== Proteome of SARS-CoV-2-infected human A549-hACE2 lung epithelial cells treated with DMSO (rows 1–353 of 6709) ==

A549 lung adenocarcinoma cells made to express the viral receptor ACE2 were infected with SARS-CoV-2 and given DMSO, the vehicle for the G9a inhibitor UNC0642. This sample shows the infected cell proteome without drug.

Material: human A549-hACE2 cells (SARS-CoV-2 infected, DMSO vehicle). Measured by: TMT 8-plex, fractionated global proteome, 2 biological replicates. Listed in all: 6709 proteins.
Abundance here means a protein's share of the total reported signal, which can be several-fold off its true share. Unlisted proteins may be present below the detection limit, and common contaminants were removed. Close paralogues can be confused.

PLEC (Plectin) [Q15149]: 0.62%; KRT8 (Keratin, type II cytoskeletal 8) [P05787]: 0.56%; FLNA (Filamin-A) [P21333]: 0.52%; AHNAK (Neuroblast differentiation-associated protein AHNAK) [Q09666]: 0.5%; KRT18 (Keratin, type I cytoskeletal 18) [P05783]: 0.45%; ACTG1 (Actin, cytoplasmic 2) [P63261]: 0.41%; PKM (Pyruvate kinase PKM) [P14618]: 0.41%; FLNB (Filamin-B) [O75369]: 0.39%; MYH9 (Myosin-9) [P35579]: 0.39%; ALDH1A1 (Aldehyde dehydrogenase 1A1) [P00352]: 0.37%; DYNC1H1 (Cytoplasmic dynein 1 heavy chain 1) [Q14204]: 0.36%; PRKDC (DNA-dependent protein kinase catalytic subunit) [P78527]: 0.33%; ACTN4 (Alpha-actinin-4) [O43707]: 0.33%; FASN (Fatty acid synthase) [P49327]: 0.32%; SPTAN1 (Spectrin alpha chain, non-erythrocytic 1) [Q13813]: 0.3%; ENO1 (Alpha-enolase) [P06733]: 0.3%; GAPDH (Glyceraldehyde-3-phosphate dehydrogenase) [P04406]: 0.28%; CPS1 (Carbamoyl-phosphate synthase [ammonia], mitochondrial) [P31327]: 0.27%; SPTBN1 (Spectrin beta chain, non-erythrocytic 1) [Q01082]: 0.25%; TLN1 (Talin-1) [Q9Y490]: 0.25%; MYOF (Myoferlin) [Q9NZM1]: 0.24%; CLTC (Clathrin heavy chain 1) [Q00610]: 0.23%; HSP90AB1 (Heat shock protein HSP 90-beta) [P08238]: 0.23%; VIM (Vimentin) [P08670]: 0.22%; AHNAK2 (Protein AHNAK2) [Q8IVF2]: 0.22%; HSPA8 (Heat shock cognate 71 kDa protein) [P11142]: 0.22%; EEF1A1/EEF1A1P5 (Elongation factor 1-alpha 1) [P68104]: 0.22%; ANXA1 (Annexin A1) [P04083]: 0.22%; VCP (Transitional endoplasmic reticulum ATPase) [P55072]: 0.21%.
ANXA2/ANXA2P2 (Annexin A2) [P07355]: 0.2%; TKT (Transketolase) [P29401]: 0.2%; IQGAP1 (Ras GTPase-activating-like protein IQGAP1) [P46940]: 0.2%; HSPD1 (60 kDa heat shock protein, mitochondrial) [P10809]: 0.2%; TUBB4B (Tubulin beta-4B chain) [P68371]: 0.2%; EEF2 (Elongation factor 2) [P13639]: 0.2%; ACLY (ATP-citrate synthase) [P53396]: 0.2%; G6PD (Glucose-6-phosphate 1-dehydrogenase) [P11413]: 0.19%; VCL (Vinculin) [P18206]: 0.19%; GCN1 (Stalled ribosome sensor GCN1) [Q92616]: 0.18%; TUBA1B (Tubulin alpha-1B chain) [P68363]: 0.18%; KRT7 (Keratin, type II cytoskeletal 7) [P08729]: 0.18%; LRPPRC (Leucine-rich PPR motif-containing protein, mitochondrial) [P42704]: 0.18%; HSP90B1 (Endoplasmin) [P14625]: 0.17%; AKR1C3 (Aldo-keto reductase family 1 member C3) [P42330]: 0.16%; LMNA (Prelamin-A/C) [P02545]: 0.16%; HSPA9 (Stress-70 protein, mitochondrial) [P38646]: 0.16%; PGK1 (Phosphoglycerate kinase 1) [P00558]: 0.15%; MACF1 (Microtubule actin crosslinking factor 1) [A0A590UJG2]: 0.15%; HSPA4 (Heat shock 70 kDa protein 4) [P34932]: 0.15%; ALDOA (Fructose-bisphosphate aldolase A) [P04075]: 0.15%; EPRS1 (Bifunctional glutamate/proline--tRNA ligase) [P07814]: 0.15%; NCL (Nucleolin) [P19338]: 0.14%; HSPA5 (Endoplasmic reticulum chaperone BiP) [P11021]: 0.14%; GPI (Glucose-6-phosphate isomerase) [P06744]: 0.14%; MAP1B (Microtubule-associated protein 1B) [P46821]: 0.14%; PGD (6-phosphogluconate dehydrogenase, decarboxylating) [P52209]: 0.14%; MTHFD1 (C-1-tetrahydrofolate synthase, cytoplasmic) [P11586]: 0.14%; KTN1 (Kinectin) [Q86UP2]: 0.14%.
STIP1 (Stress-induced-phosphoprotein 1) [P31948]: 0.13%; TPR (Nucleoprotein TPR) [P12270]: 0.13%; PFKP (ATP-dependent 6-phosphofructokinase, platelet type) [Q01813]: 0.13%; P4HB (Protein disulfide-isomerase) [P07237]: 0.13%; UBA1 (Ubiquitin-like modifier-activating enzyme 1) [P22314]: 0.13%; ANXA4 (Annexin A4) [P09525]: 0.13%; HSP90AA1 (Heat shock protein HSP 90-alpha) [P07900]: 0.13%; MSN (Moesin) [P26038]: 0.12%; TGM2 (Protein-glutamine gamma-glutamyltransferase 2) [P21980]: 0.12%; TPI1 (Triosephosphate isomerase) [P60174]: 0.12%; ATP2A2 (Sarcoplasmic/endoplasmic reticulum calcium ATPase 2) [P16615]: 0.12%; LDHA (L-lactate dehydrogenase A chain) [P00338]: 0.12%; CCT5 (T-complex protein 1 subunit epsilon) [P48643]: 0.12%; NUMA1 (Nuclear mitotic apparatus protein 1) [Q14980]: 0.12%; NPM1 (Nucleophosmin) [P06748]: 0.12%; CFL1 (Cofilin-1) [P23528]: 0.12%; UGDH (UDP-glucose 6-dehydrogenase) [O60701]: 0.12%; RANBP2 (E3 SUMO-protein ligase RanBP2) [P49792]: 0.12%; PDIA4 (Protein disulfide-isomerase A4) [P13667]: 0.12%; PRPF8 (Pre-mRNA-processing-splicing factor 8) [Q6P2Q9]: 0.12%; GDI2 (Rab GDP dissociation inhibitor beta) [P50395]: 0.12%; HNRNPU (Heterogeneous nuclear ribonucleoprotein U) [Q00839]: 0.12%; YWHAE (14-3-3 protein epsilon) [P62258]: 0.11%; ATP5F1A (ATP synthase F(1) complex subunit alpha, mitochondrial) [P25705]: 0.11%; HNRNPA2B1 (Heterogeneous nuclear ribonucleoproteins A2/B1) [P22626]: 0.11%; AKAP12 (A-kinase anchor protein 12) [Q02952]: 0.11%; UBR4 (E3 ubiquitin-protein ligase UBR4) [Q5T4S7]: 0.11%; AKR1B10 (Aldo-keto reductase family 1 member B10) [O60218]: 0.11%; CCT8 (T-complex protein 1 subunit theta) [P50990]: 0.11%.
MAP4 (Microtubule-associated protein 4) [P27816]: 0.11%; TXNRD1 (Thioredoxin reductase 1, cytoplasmic) [Q16881]: 0.11%; HNRNPM (Heterogeneous nuclear ribonucleoprotein M) [P52272]: 0.11%; GOLGB1 (Golgin subfamily B member 1) [Q14789]: 0.11%; PDCD6IP (Programmed cell death 6-interacting protein) [Q8WUM4]: 0.11%; EIF4A1 (Eukaryotic initiation factor 4A-I) [P60842]: 0.11%; PRDX1 (Peroxiredoxin-1) [Q06830]: 0.11%; ACTN1 (Alpha-actinin-1) [P12814]: 0.11%; HUWE1 (E3 ubiquitin-protein ligase HUWE1) [Q7Z6Z7]: 0.11%; HSPA1B/HSPA1A (Heat shock 70 kDa protein 1B) [P0DMV9]: 0.11%; HADHA (Trifunctional enzyme subunit alpha, mitochondrial) [P40939]: 0.11%; SNRNP200 (U5 small nuclear ribonucleoprotein 200 kDa helicase) [O75643]: 0.11%; RNF213 (E3 ubiquitin-protein ligase RNF213) [Q63HN8]: 0.11%; CANX (Calnexin) [P27824]: 0.1%; PDIA3 (Protein disulfide-isomerase A3) [P30101]: 0.1%; PYGB (Glycogen phosphorylase, brain form) [P11216]: 0.1%; DSP (Desmoplakin) [P15924]: 0.1%; PLS3 (Plastin-3) [P13797]: 0.1%; DDX5 (Probable ATP-dependent RNA helicase DDX5) [P17844]: 0.1%; DHX9 (ATP-dependent RNA helicase A) [Q08211]: 0.1%; PABPC1/PABPC3 (Polyadenylate-binding protein 1) [P11940]: 0.1%; RRBP1 (Ribosome-binding protein 1) [Q9P2E9]: 0.1%; TFRC (Transferrin receptor protein 1) [P02786]: 0.1%; KIF5B (Kinesin-1 heavy chain) [P33176]: 0.1%; PFN1 (Profilin-1) [P07737]: 0.1%; ACE2 (Angiotensin-converting enzyme 2) [Q9BYF1]: 0.1%; MYH10 (Myosin-10) [P35580]: 0.1%; H2BC4/H2BC12/H2BC15/… (Histone H2B type 1-C/E/F/G/I) [P62807]: 0.1%; MKI67 (Proliferation marker protein Ki-67) [P46013]: 0.1%.
AARS1 (Alanine--tRNA ligase, cytoplasmic) [P49588]: 0.1%; CCT3 (T-complex protein 1 subunit gamma) [P49368]: 0.099%; CKAP5 (Cytoskeleton-associated protein 5) [Q14008]: 0.099%; EIF3A (Eukaryotic translation initiation factor 3 subunit A) [Q14152]: 0.097%; CCT2 (T-complex protein 1 subunit beta) [P78371]: 0.096%; SND1 (Staphylococcal nuclease domain-containing protein 1) [Q7KZF4]: 0.096%; IMMT (MICOS complex subunit MIC60) [Q16891]: 0.096%; USP9X (Ubiquitin carboxyl-terminal hydrolase 9X) [Q93008]: 0.095%; LDHB (L-lactate dehydrogenase B chain) [P07195]: 0.094%; CCT4 (T-complex protein 1 subunit delta) [P50991]: 0.094%; KPNB1 (Importin subunit beta-1) [Q14974]: 0.094%; TCP1 (T-complex protein 1 subunit alpha) [P17987]: 0.093%; MVP (Major vault protein) [Q14764]: 0.093%; ATP5F1B (ATP synthase F(1) complex subunit beta, mitochondrial) [P06576]: 0.093%; COPA (Coatomer subunit alpha) [P53621]: 0.092%; TARS1 (Threonine--tRNA ligase 1, cytoplasmic) [P26639]: 0.092%; S (Spike glycoprotein) [A0A679G9E9] from Severe acute respiratory syndrome coronavirus 2: 0.091%; TAGLN2 (Transgelin-2) [P37802]: 0.091%; PPIA (Peptidyl-prolyl cis-trans isomerase A) [P62937]: 0.091%; CAD (Multifunctional protein CAD) [P27708]: 0.091%; ACACA (Acetyl-CoA carboxylase 1) [Q13085]: 0.09%; CAND1 (Cullin-associated NEDD8-dissociated protein 1) [Q86VP6]: 0.089%; EEF1D (Elongation factor 1-delta) [P29692]: 0.089%; MDH2 (Malate dehydrogenase, mitochondrial) [P40926]: 0.089%; EIF4G1 (Eukaryotic translation initiation factor 4 gamma 1) [E7EUU4]: 0.089%; CSE1L (Exportin-2) [P55060]: 0.088%; SLC3A2 (Amino acid transporter heavy chain SLC3A2) [P08195]: 0.088%; XRCC5 (X-ray repair cross-complementing protein 5) [P13010]: 0.088%; HNRNPK (Heterogeneous nuclear ribonucleoprotein K) [P61978]: 0.088%.
GSTP1 (Glutathione S-transferase P) [P09211]: 0.087%; H4C1 (Histone H4) [P62805]: 0.087%; ATIC (Bifunctional purine biosynthesis protein ATIC) [P31939]: 0.086%; ATP1A1 (Sodium/potassium-transporting ATPase subunit alpha-1) [P05023]: 0.086%; CTNNA1 (Catenin alpha-1) [P35221]: 0.085%; TUFM (Elongation factor Tu, mitochondrial) [P49411]: 0.085%; SYNE2 (Nesprin-2) [Q8WXH0]: 0.085%; STAT1 (Signal transducer and activator of transcription 1-alpha/beta) [P42224]: 0.085%; IPO5 (Importin-5) [O00410]: 0.084%; PARP1 (Poly [ADP-ribose] polymerase 1) [P09874]: 0.084%; TOP2B (DNA topoisomerase 2-beta) [Q02880]: 0.084%; CLIP1 (CAP-Gly domain-containing linker protein 1) [P30622]: 0.084%; IARS1 (Isoleucine--tRNA ligase, cytoplasmic) [P41252]: 0.083%; DDX3X (ATP-dependent RNA helicase DDX3X) [O00571]: 0.083%; HNRNPC (Heterogeneous nuclear ribonucleoprotein C) [G3V4C1]: 0.082%; HNRNPA1/HNRNPA1L3/HNRNPA1L2 (Heterogeneous nuclear ribonucleoprotein A1) [P09651]: 0.082%; ILF3 (Interleukin enhancer-binding factor 3) [Q12906]: 0.082%; CAST (Calpastatin) [A0A0C4DGB5]: 0.081%; RPL4 (Large ribosomal subunit protein uL4) [P36578]: 0.08%; HDLBP (Vigilin) [Q00341]: 0.08%; NME2 (Nucleoside diphosphate kinase B) [P22392]: 0.08%; SFPQ (Splicing factor, proline- and glutamine-rich) [P23246]: 0.079%; ANXA5 (Annexin A5) [P08758]: 0.079%; LARS1 (Leucine--tRNA ligase, cytoplasmic) [Q9P2J5]: 0.079%; XRCC6 (X-ray repair cross-complementing protein 6) [P12956]: 0.079%; SLC25A5 (ADP/ATP translocase 2) [P05141]: 0.079%; IDH1 (Isocitrate dehydrogenase [NADP] cytoplasmic) [O75874]: 0.078%; VDAC1 (Non-selective voltage-gated ion channel VDAC1) [P21796]: 0.078%; AKR1C1 (Aldo-keto reductase family 1 member C1) [Q04828]: 0.078%.
LMNB1 (Lamin-B1) [P20700]: 0.078%; YWHAZ (14-3-3 protein zeta/delta) [P63104]: 0.078%; ALDH3A1 (Aldehyde dehydrogenase, dimeric NADP-preferring) [P30838]: 0.078%; PSMC2 (26S proteasome regulatory subunit 7) [P35998]: 0.077%; MYO1C (Unconventional myosin-Ic) [O00159]: 0.077%; DDX21 (Nucleolar RNA helicase 2) [Q9NR30]: 0.077%; NONO (Non-POU domain-containing octamer-binding protein) [Q15233]: 0.076%; AHCY (Adenosylhomocysteinase) [P23526]: 0.076%; CCT7 (T-complex protein 1 subunit eta) [Q99832]: 0.076%; PCNA (Proliferating cell nuclear antigen) [P12004]: 0.076%; RARS1 (Arginine--tRNA ligase, cytoplasmic) [P54136]: 0.074%; DPYSL2 (Dihydropyrimidinase-related protein 2) [Q16555]: 0.074%; SMC1A (Structural maintenance of chromosomes protein 1A) [Q14683]: 0.074%; HNRNPH1 (Heterogeneous nuclear ribonucleoprotein H) [P31943]: 0.074%; PSMD2 (26S proteasome non-ATPase regulatory subunit 2) [Q13200]: 0.074%; ACO2 (Aconitate hydratase, mitochondrial) [Q99798]: 0.074%; PSMC3 (26S proteasome regulatory subunit 6A) [P17980]: 0.073%; DDB1 (DNA damage-binding protein 1) [Q16531]: 0.073%; PSMD1 (26S proteasome non-ATPase regulatory subunit 1) [Q99460]: 0.073%; FKBP4 (Peptidyl-prolyl cis-trans isomerase FKBP4) [Q02790]: 0.072%; LTA4H (Leukotriene A-4 hydrolase) [P09960]: 0.072%; SUPT16H (FACT complex subunit SPT16) [Q9Y5B9]: 0.072%; RPL3 (Large ribosomal subunit protein uL3) [P39023]: 0.072%; GART (Trifunctional purine biosynthetic protein adenosine-3) [P22102]: 0.072%; HSPH1 (Heat shock protein 105 kDa) [Q92598]: 0.072%; EZR (Ezrin) [P15311]: 0.071%; SMC2 (Structural maintenance of chromosomes protein 2) [O95347]: 0.07%; HNRNPR (Heterogeneous nuclear ribonucleoprotein R) [O43390]: 0.07%; XPO1 (Exportin-1) [O14980]: 0.07%.
MCM3 (DNA replication licensing factor MCM3) [P25205]: 0.07%; PA2G4 (Proliferation-associated protein 2G4) [Q9UQ80]: 0.07%; TRIM28 (Transcription intermediary factor 1-beta) [Q13263]: 0.07%; TMPO (Lamina-associated polypeptide 2, isoform alpha) [P42166]: 0.07%; SYNCRIP (Heterogeneous nuclear ribonucleoprotein Q) [O60506]: 0.069%; NPEPPS (Puromycin-sensitive aminopeptidase) [P55786]: 0.069%; CBR1 (Carbonyl reductase [NADPH] 1) [P16152]: 0.069%; TRAP1 (Heat shock protein 75 kDa, mitochondrial) [Q12931]: 0.069%; RPS3 (Small ribosomal subunit protein uS3) [P23396]: 0.068%; CCT6A (T-complex protein 1 subunit zeta) [P40227]: 0.068%; AKR1B1 (Aldo-keto reductase family 1 member B1) [P15121]: 0.068%; TPM3 (Tropomyosin 3) [A0A087WWU8]: 0.067%; CAP1 (Adenylyl cyclase-associated protein 1) [Q01518]: 0.067%; ITGB1 (Integrin beta-1) [P05556]: 0.067%; MUC5B (Mucin-5B) [Q9HC84]: 0.066%; OGDH (2-oxoglutarate dehydrogenase complex component E1) [Q02218]: 0.066%; PPP2R1A (Serine/threonine-protein phosphatase 2A 65 kDa regulatory subunit A alpha isoform) [P30153]: 0.066%; WDR1 (WD repeat-containing protein 1) [O75083]: 0.066%; SMC4 (Structural maintenance of chromosomes protein 4) [Q9NTJ3]: 0.066%; GOT2 (Aspartate aminotransferase, mitochondrial) [P00505]: 0.066%; COPB2 (Coatomer subunit beta') [P35606]: 0.066%; AIFM1 (Apoptosis-inducing factor 1, mitochondrial) [O95831]: 0.066%; RPN1 (Dolichyl-diphosphooligosaccharide--protein glycosyltransferase subunit 1) [P04843]: 0.065%; UTRN (Utrophin) [P46939]: 0.065%; GMPS (GMP synthase [glutamine-hydrolyzing]) [P49915]: 0.065%; MYO1B (Unconventional myosin-Ib) [O43795]: 0.065%; VDAC2 (Non-selective voltage-gated ion channel VDAC2) [P45880]: 0.065%; SF3B1 (Splicing factor 3B subunit 1) [O75533]: 0.065%; ASPH (Aspartyl/asparaginyl beta-hydroxylase) [Q12797]: 0.065%.
TUBB (Tubulin beta chain) [P07437]: 0.065%; COPB1 (Coatomer subunit beta) [P53618]: 0.064%; PGAM1 (Phosphoglycerate mutase 1) [P18669]: 0.064%; PDIA6 (Protein disulfide-isomerase A6) [Q15084]: 0.064%; VPS35 (Vacuolar protein sorting-associated protein 35) [Q96QK1]: 0.064%; RAD50 (DNA repair protein RAD50) [Q92878]: 0.064%; NQO1 (NAD(P)H dehydrogenase [quinone] 1) [P15559]: 0.064%; HNRNPL (Heterogeneous nuclear ribonucleoprotein L) [P14866]: 0.064%; CALR (Calreticulin) [P27797]: 0.064%; EIF5B (Eukaryotic translation initiation factor 5B) [O60841]: 0.063%; GANAB (Neutral alpha-glucosidase AB) [Q14697]: 0.063%; CKAP4 (Cytoskeleton-associated protein 4) [Q07065]: 0.063%; RACK1 (Small ribosomal subunit protein RACK1) [P63244]: 0.063%; MATR3 (Matrin-3) [P43243]: 0.063%; ANXA3 (Annexin A3) [P12429]: 0.063%; DNM1 (Dynamin-1) [Q05193]: 0.063%; VPS13C (Intermembrane lipid transfer protein VPS13C) [Q709C8]: 0.062%; KYNU (Kynureninase) [Q16719]: 0.062%; RBMX (RNA-binding motif protein, X chromosome) [P38159]: 0.062%; AP2B1 (AP-2 complex subunit beta) [P63010]: 0.062%; PSMD3 (26S proteasome non-ATPase regulatory subunit 3) [O43242]: 0.062%; RPS3A (Small ribosomal subunit protein eS1) [P61247]: 0.062%; PCBP1 (Poly(rC)-binding protein 1) [Q15365]: 0.061%; RPS4X (Small ribosomal subunit protein eS4, X isoform) [P62701]: 0.061%; CAPN1 (Calpain-1 catalytic subunit) [P07384]: 0.061%; CALM3/CALM2/CALM1 (Calmodulin-3) [P0DP25]: 0.061%; EPB41L1 (Erythrocyte membrane protein band 4.1 like 1) [A0A0C4DH22]: 0.061%; DARS1 (Aspartate--tRNA ligase, cytoplasmic) [P14868]: 0.06%; ACTR3 (Actin-related protein 3) [P61158]: 0.06%.
TALDO1 (Transaldolase) [P37837]: 0.06%; SMC3 (Structural maintenance of chromosomes protein 3) [Q9UQE7]: 0.06%; HSD17B4 (Peroxisomal multifunctional enzyme type 2) [P51659]: 0.06%; IPO7 (Importin-7) [O95373]: 0.059%; COPG1 (Coatomer subunit gamma-1) [Q9Y678]: 0.059%; INF2 (Inverted formin-2) [Q27J81]: 0.059%; RUVBL2 (RuvB-like 2) [Q9Y230]: 0.059%; TNPO1 (Transportin-1) [Q92973]: 0.059%; UNC45A (Protein unc-45 homolog A) [Q9H3U1]: 0.059%; RRM1 (Ribonucleoside-diphosphate reductase large subunit) [P23921]: 0.059%; AP2A1 (AP-2 complex subunit alpha-1) [O95782]: 0.058%; TOP2A (DNA topoisomerase 2-alpha) [P11388]: 0.058%; EIF3B (Eukaryotic translation initiation factor 3 subunit B) [P55884]: 0.058%; NUDC (Nuclear migration protein nudC) [Q9Y266]: 0.058%; DDX1 (ATP-dependent RNA helicase DDX1) [Q92499]: 0.058%; CAPN2 (Calpain-2 catalytic subunit) [P17655]: 0.058%; MARS1 (Methionine--tRNA ligase, cytoplasmic) [P56192]: 0.058%; GOLGA4 (Golgin subfamily A member 4) [Q13439]: 0.058%; NUP93 (Nuclear pore complex protein Nup93) [Q8N1F7]: 0.057%; DDX46 (Probable ATP-dependent RNA helicase DDX46) [A0A0C4DG89]: 0.057%; ABCC1 (Multidrug resistance-associated protein 1) [P33527]: 0.057%; SSB (Lupus La protein) [P05455]: 0.057%; CHD4 (Chromodomain-helicase-DNA-binding protein 4) [Q14839]: 0.057%; VARS1 (Valine--tRNA ligase) [P26640]: 0.057%; SF3B3 (Splicing factor 3B subunit 3) [Q15393]: 0.057%; XRN2 (5'-3' exoribonuclease 2) [Q9H0D6]: 0.057%; USP7 (Ubiquitin carboxyl-terminal hydrolase 7) [Q93009]: 0.056%; HNRNPD (Heterogeneous nuclear ribonucleoprotein D0) [Q14103]: 0.056%; MACROH2A1 (Core histone macro-H2A.1) [O75367]: 0.056%.
RNPEP (Aminopeptidase B) [Q9H4A4]: 0.056%; CLIC1 (Chloride intracellular channel protein 1) [O00299]: 0.056%; ROCK2 (Rho-associated protein kinase 2) [O75116]: 0.056%; DNM1L (Dynamin-1-like protein) [O00429]: 0.056%; RDX (Radixin) [P35241]: 0.056%; UBA2 (SUMO-activating enzyme subunit 2) [Q9UBT2]: 0.056%; TNKS1BP1 (182 kDa tankyrase-1-binding protein) [Q9C0C2]: 0.056%; SRP72 (Signal recognition particle subunit SRP72) [O76094]: 0.056%; JUP (Junction plakoglobin) [P14923]: 0.055%; GFPT1 (Glutamine--fructose-6-phosphate aminotransferase [isomerizing] 1) [Q06210]: 0.055%; HNRNPUL2 (Heterogeneous nuclear ribonucleoprotein U-like protein 2) [Q1KMD3]: 0.055%; DHX15 (ATP-dependent RNA helicase DHX15) [O43143]: 0.055%; RAB1A (Ras-related protein Rab-1A) [P62820]: 0.055%; BAZ1B (Tyrosine-protein kinase BAZ1B) [Q9UIG0]: 0.055%; ACO1 (Cytoplasmic aconitate hydratase) [P21399]: 0.055%; TJP1 (Zona occludens protein 1) [G3V1L9]: 0.055%; YARS1 (Tyrosine--tRNA ligase, cytoplasmic) [P54577]: 0.055%; PLA2G4A (Cytosolic phospholipase A2) [P47712]: 0.055%; NSUN2 (RNA cytosine C(5)-methyltransferase NSUN2) [Q08J23]: 0.055%; LGALS1 (Galectin-1) [P09382]: 0.055%; MCM4 (DNA replication licensing factor MCM4) [P33991]: 0.055%; MSH6 (DNA mismatch repair protein Msh6) [P52701]: 0.054%; SLK (STE20-like serine/threonine-protein kinase) [Q9H2G2]: 0.054%; ESYT1 (Extended synaptotagmin-1) [Q9BSJ8]: 0.054%; EEF1G (Elongation factor 1-gamma) [P26641]: 0.054%; PSMC5 (26S proteasome regulatory subunit 8) [P62195]: 0.054%; CSDE1 (Cold shock domain-containing protein E1) [O75534]: 0.054%; PFAS (Phosphoribosylformylglycinamidine synthase) [O15067]: 0.054%; DIAPH1 (Protein diaphanous homolog 1) [O60610]: 0.054%.
HK1 (Hexokinase-1) [P19367]: 0.054%; ACADVL (Very long-chain specific acyl-CoA dehydrogenase, mitochondrial) [P49748]: 0.054%; EIF4G2 (Eukaryotic translation initiation factor 4 gamma 2) [P78344]: 0.054%; BASP1 (Brain acid soluble protein 1) [P80723]: 0.054%; QARS1 (Glutamine--tRNA ligase) [P47897]: 0.054%; RPS2 (Small ribosomal subunit protein uS5) [P15880]: 0.053%; RPL5 (Large ribosomal subunit protein uL18) [P46777]: 0.053%; HMGCS1 (Hydroxymethylglutaryl-CoA synthase, cytoplasmic) [Q01581]: 0.053%; EPHX1 (Epoxide hydrolase 1) [P07099]: 0.053%; SMARCA5 (SWI/SNF-related matrix-associated actin-dependent regulator of chromatin subfamily A member 5) [O60264]: 0.053%; PRMT1 (Protein arginine N-methyltransferase 1) [Q99873]: 0.053%; NCAPD2 (Condensin complex subunit 1) [Q15021]: 0.053%; SEPTIN9 (Septin-9) [Q9UHD8]: 0.053%; KARS1 (Lysine--tRNA ligase) [Q15046]: 0.053%; KHSRP (Far upstream element-binding protein 2) [Q92945]: 0.053%; IGF2R (Cation-independent mannose-6-phosphate receptor) [P11717]: 0.053%; TNS3 (Tensin-3) [Q68CZ2]: 0.053%; MCM6 (DNA replication licensing factor MCM6) [Q14566]: 0.053%; ZC3HAV1 (Zinc finger CCCH-type antiviral protein 1) [Q7Z2W4]: 0.052%; RUVBL1 (RuvB-like 1) [Q9Y265]: 0.052%; RNH1 (Ribonuclease inhibitor) [P13489]: 0.052%; RPLP0 (Large ribosomal subunit protein uL10) [P05388]: 0.052%; MCM5 (DNA replication licensing factor MCM5) [P33992]: 0.052%; YWHAQ (14-3-3 protein theta) [P27348]: 0.052%; GSR (Glutathione reductase, mitochondrial) [P00390]: 0.052%; GTF2I (General transcription factor II-I) [P78347]: 0.051%; IDE (Insulin-degrading enzyme) [P14735]: 0.051%; PYGL (Glycogen phosphorylase, liver form) [P06737]: 0.051%; SHMT2 (Serine hydroxymethyltransferase, mitochondrial) [P34897]: 0.051%.
H2AC6/H2AC14/H2AC12/… (Histone H2A type 1-C) [Q93077]: 0.051%; ACSL3 (Fatty acid CoA ligase Acsl3) [O95573]: 0.051%; PGM1 (Phosphoglucomutase-1) [P36871]: 0.051%; ADAR (Double-stranded RNA-specific adenosine deaminase) [P55265]: 0.051%; TPM2 (Tropomyosin 2) [Q5TCU3]: 0.051%.

Abundant cytoskeletal and epithelial proteins lead the list, including plectin, keratins 8 and 18 and filamins, followed by glycolytic and chaperone proteins. SARS2 in this list is the human mitochondrial seryl-tRNA synthetase gene, not a viral protein.